Mus musculus Caspase recruitment domain-containing protein 14 (Card14)

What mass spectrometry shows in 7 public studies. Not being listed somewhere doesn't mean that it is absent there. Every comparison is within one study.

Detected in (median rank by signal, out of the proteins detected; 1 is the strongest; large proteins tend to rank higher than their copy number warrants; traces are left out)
- round spermatids — #2000 of 5200 (1 study)
- BV-2 cells — #4500 of 8100 (1 study)
- immortalized bone marrow-derived macrophages — #4200 of 6300 (1 study)
- cytotoxic T cells — #4300 of 6600 (1 study)

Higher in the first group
- EpCAM+ colonic epithelial cells sorted from distal colon of C57BL/6 mice; wild-type C. rodentium-attached cells (6 dpi) vs uninfected: 1.8-fold (n=3)
- EpCAM+ colonic epithelial cells sorted from distal colon of C57BL/6 mice; CRM12 C. rodentium-attached cells (6 dpi) vs uninfected: 1.7-fold (n=3)

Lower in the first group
- allograft tumors of mouse melanoma cells grown in C57BL/6 mice; Ndufs4 knockout vs non-targeting control: 1.4-fold (n=4)

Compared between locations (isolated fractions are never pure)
- Mus musculus nuclear extract; kidney vs liver, ZT4: 2-fold lower (n=3)